**Mus musculus Dct, L-dopachrome tautomerase**

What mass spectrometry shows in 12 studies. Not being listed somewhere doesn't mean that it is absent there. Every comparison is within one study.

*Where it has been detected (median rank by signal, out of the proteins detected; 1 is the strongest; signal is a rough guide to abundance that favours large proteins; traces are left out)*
lung tumor	rank 410 of 5500 (1 study)
B16 cells	rank 570 of 5600 (1 study)
retina	rank 1400 of 4400 (3 studies, 1200 to 2400)
B16-F10 cells	rank 1900 of 7400 (1 study)
cancer-associated fibroblasts	rank 1900 of 5500 (1 study)

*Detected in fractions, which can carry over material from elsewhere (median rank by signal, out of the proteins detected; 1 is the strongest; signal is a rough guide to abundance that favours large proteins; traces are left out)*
B16-F1 cells, extracellular vesicles	rank 6 of 1500 (1 study)
B16-F1R2 cells, extracellular vesicles	rank 10 of 1500 (1 study)
B16-F10 cells, extracellular vesicles	rank 16 of 1400 (2 studies, 9 to 22)
Melan-A cells, extracellular vesicles	rank 22 of 830 (1 study)
Melan-a cells, culture medium	rank 91 of 850 (1 study)
Tm1 cells, culture medium	rank 99 of 940 (1 study)
cancer-associated fibroblasts, culture medium	rank 320 of 3400 (1 study)

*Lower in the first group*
allograft tumors of mouse melanoma cells grown in C57BL/6 mice; Ndufs4 knockout vs non-targeting control: 1.7-fold (n=4)
back skin of adult mice; imiquimod with vehicle gel vs vehicle gel only: 4.5-fold (n=6)